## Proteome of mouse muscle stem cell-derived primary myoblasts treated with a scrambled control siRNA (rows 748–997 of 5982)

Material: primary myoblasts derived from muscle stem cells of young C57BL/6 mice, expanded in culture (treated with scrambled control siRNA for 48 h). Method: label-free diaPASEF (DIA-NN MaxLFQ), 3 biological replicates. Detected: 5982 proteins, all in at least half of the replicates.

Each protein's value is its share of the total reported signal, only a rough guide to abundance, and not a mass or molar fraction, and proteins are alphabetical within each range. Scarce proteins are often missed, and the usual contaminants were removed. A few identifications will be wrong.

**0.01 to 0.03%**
Abcd3 (ATP-binding cassette sub-family D member 3); Abce1 (ATP-binding cassette sub-family E member 1); Abcf2 (ATP-binding cassette sub-family F member 2); Acaa1a/Acaa1b (3-ketoacyl-CoA thiolase A, peroxisomal); Acly (ATP-citrate synthase); Actl6a (Actin-like protein 6A); Actr1a (Alpha-centractin); Adh5 (Alcohol dehydrogenase class-3); Adk (Adenosine kinase); Aifm1 (Apoptosis-inducing factor 1, mitochondrial); Aimp1 (Aminoacyl tRNA synthase complex-interacting multifunctional protein 1); Ak2 (Adenylate kinase 2, mitochondrial); Ap2a1 (AP-2 complex subunit alpha-1); Apex1 (DNA repair nuclease/redox regulator APEX1); Api5 (Apoptosis inhibitor 5); Arcn1 (Coatomer subunit delta); Arhgap1 (Rho GTPase-activating protein 1); Arid1a (AT-rich interactive domain-containing protein 1A); Arl8b/Arl8a (ADP-ribosylation factor-like protein 8B); Arpc1b (Actin-related protein 2/3 complex subunit 1B); Asah1 (Acid ceramidase); Atad3a (ATPase family AAA domain-containing protein 3A).
Atp6v1e1 (V-type proton ATPase subunit E 1); Atxn2 (Ataxin 2); Bzw1 (eIF5-mimic protein 2); C4b/C4a (Complement C4-B); Calu (Calumenin); Capg (Capping actin protein, gelsolin like); Capns1 (Calpain small subunit 1); Cars1 (Cysteine--tRNA ligase, cytoplasmic); Cat (Catalase); Cavin1 (Caveolae-associated protein 1); Cdh15 (Cadherin-15); Cdv3 (Protein CDV3); Celf1 (CUGBP Elav-like family member 1); Celf2 (CUGBP Elav-like family member 2); Cfl2 (Cofilin-2); Chd4 (Chromodomain-helicase-DNA-binding protein 4); Chid1 (Chitinase domain-containing protein 1); Ckb (Creatine kinase B-type); Cmas (N-acylneuraminate cytidylyltransferase); Copb1 (Coatomer subunit beta); Cops5 (COP9 signalosome complex subunit 5); Coro1b (Coronin-1B).
Cpa1 (Carboxypeptidase A1); Cpne1 (Copine-1); Csde1 (Cold shock domain-containing protein E1); Csnk2a1 (Casein kinase II subunit alpha); Csnk2b (Casein kinase II subunit beta); Csrp1 (Cysteine and glycine-rich protein 1); Ctnna1 (Catenin alpha-1); Ctsa (Lysosomal protective protein); Ctsh (Pro-cathepsin H); Dcaf8 (DDB1- and CUL4-associated factor 8); Dcakd (Dephospho-CoA kinase domain-containing protein); Ddah1 (N(G),N(G)-dimethylarginine dimethylaminohydrolase 1); Dglucy (D-glutamate cyclase, mitochondrial); Dhfr (Dihydrofolate reductase); Dkc1 (H/ACA ribonucleoprotein complex subunit DKC1); Dlst (Dihydrolipoyllysine-residue succinyltransferase component of 2-oxoglutarate dehydrogenase complex, mitochondrial); Dpysl2 (Dihydropyrimidinase-related protein 2); Drg1 (Developmentally-regulated GTP-binding protein 1); Drg2 (Developmentally-regulated GTP-binding protein 2); Dtymk (Thymidylate kinase); Dut (Deoxyuridine 5'-triphosphate nucleotidohydrolase); Dync1li1 (Cytoplasmic dynein 1 light intermediate chain 1).
Dynlrb1 (Dynein light chain roadblock-type 1); Echs1 (Enoyl-CoA hydratase, mitochondrial); Eef1e1 (Eukaryotic translation elongation factor 1 epsilon-1); Eif1/Eif1b (Eukaryotic translation initiation factor 1); Eif3g (Eukaryotic translation initiation factor 3 subunit G); Eif4a3 (Eukaryotic initiation factor 4A-III); Eif5b (Eukaryotic translation initiation factor 5B); Eif6 (Eukaryotic translation initiation factor 6); Emc2 (ER membrane protein complex subunit 2); Erp29 (Endoplasmic reticulum resident protein 29); Ewsr1 (RNA-binding protein EWS); Ezr (Ezrin); Farsa (Phenylalanine--tRNA ligase alpha subunit); Fubp1 (Far upstream element-binding protein 1); Fubp3 (Far upstream element (FUSE) binding protein 3); G3bp2 (Ras GTPase-activating protein-binding protein 2); Gaa (Lysosomal alpha-glucosidase); Gart (Trifunctional purine biosynthetic protein adenosine-3); Gclm (Glutamate--cysteine ligase regulatory subunit); Glg1 (Golgi apparatus protein 1); Glod4 (Glyoxalase domain-containing protein 4); Glrx3 (Glutaredoxin-3).
Gls (Glutaminase kidney isoform, mitochondrial); Gmps (GMP synthase [glutamine-hydrolyzing]); Gnai2 (Guanine nucleotide-binding protein G(i) subunit alpha-2); Gpx1 (Glutathione peroxidase 1); Gspt2 (Eukaryotic peptide chain release factor GTP-binding subunit ERF3B); Gsto1 (Glutathione S-transferase omega-1); Hars1 (Histidine--tRNA ligase, cytoplasmic); Hnrnpll (Heterogeneous nuclear ribonucleoprotein L-like); Hnrnpr (Heterogeneous nuclear ribonucleoprotein R); Hnrnpul1 (Heterogeneous nuclear ribonucleoprotein U-like protein 1); Hpcal1 (Hippocalcin-like protein 1); Hsbp1 (Heat shock factor-binding protein 1); Hscb (Iron-sulfur cluster co-chaperone protein HscB); Iars2 (Isoleucine--tRNA ligase, mitochondrial); Igf2r (Cation-independent mannose-6-phosphate receptor); Ilkap (Integrin-linked kinase-associated serine/threonine phosphatase 2C); Inf2 (Inverted formin, FH2 and WH2 domain containing); Ipo9 (Importin-9); Irf2bpl (Probable E3 ubiquitin-protein ligase IRF2BPL); Itga6 (Integrin alpha-6); Itga7 (Integrin alpha-7); Itpa (Inosine triphosphate pyrophosphatase).
Jpt1 (Jupiter microtubule associated homolog 1); Kars1 (Lysine--tRNA ligase); Lamp1 (Lysosome-associated membrane glycoprotein 1); Ldhb (L-lactate dehydrogenase B chain); Lima1 (LIM domain and actin-binding protein 1); Lpp (Lipoma-preferred partner homolog); Lrp1 (Prolow-density lipoprotein receptor-related protein 1); Lrrc58 (Leucine-rich repeat-containing protein 58); Lsm2 (U6 snRNA-associated Sm-like protein LSm2); Lsm4 (U6 snRNA-associated Sm-like protein LSm4); Lsm6 (U6 snRNA-associated Sm-like protein LSm6); Lsm7 (U6 snRNA-associated Sm-like protein LSm7); Manf (Mesencephalic astrocyte-derived neurotrophic factor); Map1s (Microtubule-associated protein 1S); Map4 (Microtubule-associated protein 4); Mapk1 (Mitogen-activated protein kinase 1); Mapre1 (Microtubule-associated protein RP/EB family member 1); Mcm2 (DNA replication licensing factor MCM2); Mcm7 (DNA replication licensing factor MCM7); Mcu (Calcium uniporter protein, mitochondrial); Memo1 (Protein MEMO1); Mrfap1 (MORF4 family-associated protein 1).
Mrpl12 (Large ribosomal subunit protein bL12m); Mtx2 (Metaxin-2); Myl12a (Myosin, light chain 12A, regulatory, non-sarcomeric); Myof (Myoferlin); Naa50 (N-alpha-acetyltransferase 50); Nans (N-acetylneuraminate-9-phosphate synthase); Nasp (Nuclear autoantigenic sperm protein); Ndufb10 (NADH dehydrogenase [ubiquinone] 1 beta subcomplex subunit 10); Ndufb9 (NADH dehydrogenase [ubiquinone] 1 beta subcomplex subunit 9); Ndufc2 (NADH dehydrogenase [ubiquinone] 1 subunit C2); Ndufs1 (NADH-ubiquinone oxidoreductase 75 kDa subunit, mitochondrial); Niban2 (Protein Niban 2); Nmt1 (Glycylpeptide N-tetradecanoyltransferase 1); Npc2 (NPC intracellular cholesterol transporter 2); Npepps (Puromycin-sensitive aminopeptidase); Nsun2 (RNA cytosine C(5)-methyltransferase NSUN2); Nudt21 (Cleavage and polyadenylation specificity factor subunit 5); Nup98 (Nuclear pore complex protein Nup98-Nup96); Oga (Protein O-GlcNAcase); Ogdh (2-oxoglutarate dehydrogenase complex component E1); Pacsin2 (Protein kinase C and casein kinase substrate in neurons protein 2); Pak1 (non-specific serine/threonine protein kinase).
Parp3 (Protein mono-ADP-ribosyltransferase PARP3); Paxbp1 (PAX3- and PAX7-binding protein 1); Pbdc1 (Protein PBDC1); Pck2 (Phosphoenolpyruvate carboxykinase [GTP], mitochondrial); Pcmt1 (Protein-L-isoaspartate(D-aspartate) O-methyltransferase); Pdia4 (Protein disulfide-isomerase A4); Pea15 (Astrocytic phosphoprotein PEA-15); Pepd (Xaa-Pro dipeptidase); Pfas (Phosphoribosylformylglycinamidine synthase); Pfdn2 (Prefoldin subunit 2); Pgrmc1 (Membrane-associated progesterone receptor component 1); Pgrmc2 (Membrane-associated progesterone receptor component 2); Phf5a (PHD finger-like domain-containing protein 5A); Pitpna (Phosphatidylinositol transfer protein alpha isoform); Plin3 (Perilipin-3); Plod3 (Multifunctional procollagen lysine hydroxylase and glycosyltransferase LH3); Ppil1 (Peptidyl-prolyl cis-trans isomerase-like 1); Ppm1g (Protein phosphatase 1G); Ppp1r14b (Protein phosphatase 1 regulatory subunit 14B); Prkaa1 (5'-AMP-activated protein kinase catalytic subunit alpha-1); Prkar1a (cAMP-dependent protein kinase type I-alpha regulatory subunit); Prkar2b (cAMP-dependent protein kinase type II-beta regulatory subunit).
Prmt5 (Protein arginine N-methyltransferase 5); Psip1 (PC4 and SFRS1-interacting protein); Psma7 (Proteasome subunit alpha type-7); Psmc3 (26S proteasome regulatory subunit 6A); Psmd3 (26S proteasome non-ATPase regulatory subunit 3); Psmd9 (26S proteasome non-ATPase regulatory subunit 9); Psmg1 (Proteasome assembly chaperone 1); Ptgr1 (Prostaglandin reductase 1); Puf60 (Poly(U)-binding-splicing factor PUF60); Rab11b/Rab11a (Ras-related protein Rab-11B); Rab31 (Ras-related protein Rab-31); Rab5c (Ras-related protein Rab-5C); Ranbp2 (E3 SUMO-protein ligase RanBP2); Rbm14 (RNA-binding protein 14); Rnps1 (RNA-binding protein with serine-rich domain 1); Rpa3 (Replication protein A 14 kDa subunit); Rpl13a (Large ribosomal subunit protein uL13); Rrbp1 (Ribosome-binding protein 1); Rsu1 (Ras suppressor protein 1); RtcA (RNA 3'-terminal phosphate cyclase); RTRAF (RNA transcription, translation and transport factor protein); Safb (Scaffold attachment factor B1).
Sdhb (Succinate dehydrogenase [ubiquinone] iron-sulfur subunit, mitochondrial); Sec13 (Protein SEC13 homolog); Sec22b (Vesicle-trafficking protein SEC22b); Sec23a (Protein transport protein Sec23A); Sec61g (Protein transport protein Sec61 subunit gamma); Sf3b1 (Splicing factor 3B subunit 1); Sf3b5 (Splicing factor 3B subunit 5); Slc3a2 (Amino acid transporter heavy chain SLC3A2); Smarca5 (SWI/SNF-related matrix-associated actin-dependent regulator of chromatin subfamily A member 5); Smc1a (Structural maintenance of chromosomes protein 1A); Snrnp200 (U5 small nuclear ribonucleoprotein 200 kDa helicase); Snrpa (U1 small nuclear ribonucleoprotein A); Soat1 (Sterol O-acyltransferase 1); Srp14 (Signal recognition particle 14 kDa protein); Srrm2 (Serine/arginine repetitive matrix protein 2); Srsf10 (Serine/arginine-rich splicing factor 10); Ssrp1 (FACT complex subunit SSRP1); Tbca (Tubulin-specific chaperone A); Tcerg1 (Transcription elongation regulator 1); Tecr (Very-long-chain enoyl-CoA reductase); Thop1 (Thimet oligopeptidase); Timm8a1 (Mitochondrial import inner membrane translocase subunit Tim8 A).
Tmed7 (Transmembrane p24 trafficking protein 7); Tmem43 (Transmembrane protein 43); Tmx1 (Thioredoxin-related transmembrane protein 1); Tomm70 (Mitochondrial import receptor subunit TOM70); Top1 (DNA topoisomerase 1); Top2a (DNA topoisomerase 2-alpha); Tpd52l2 (Tumor protein D54); Trim59 (Tripartite motif-containing protein 59); Trip13 (Pachytene checkpoint protein 2 homolog); Trmt112 (Multifunctional methyltransferase subunit TRM112-like protein); Ttn (Titin); Tubb2b (Tubulin beta-2B chain); Ubap2l (Ubiquitin-associated protein 2-like); Ubqln1 (Ubiquilin-1); Ubxn4 (UBX domain-containing protein 4); Uchl1 (Ubiquitin carboxyl-terminal hydrolase isozyme L1); Uchl5 (Ubiquitin carboxyl-terminal hydrolase isozyme L5); Ufc1 (Ubiquitin-fold modifier-conjugating enzyme 1); Ufd1 (Ubiquitin recognition factor in ER-associated degradation protein 1); Ufm1 (Ubiquitin-fold modifier 1); Upf1 (Regulator of nonsense transcripts 1); Uqcrfs1 (Cytochrome b-c1 complex subunit Rieske, mitochondrial).
Usp15 (Ubiquitin carboxyl-terminal hydrolase 15); Vasp (Vasodilator-stimulated phosphoprotein); Vat1 (Synaptic vesicle membrane protein VAT-1 homolog); Vbp1 (Prefoldin subunit 3); Vps35 (Vacuolar protein sorting-associated protein 35); Xpo1 (Exportin-1); Xpo5 (Exportin-5); Xrn2 (5'-3' exoribonuclease 2).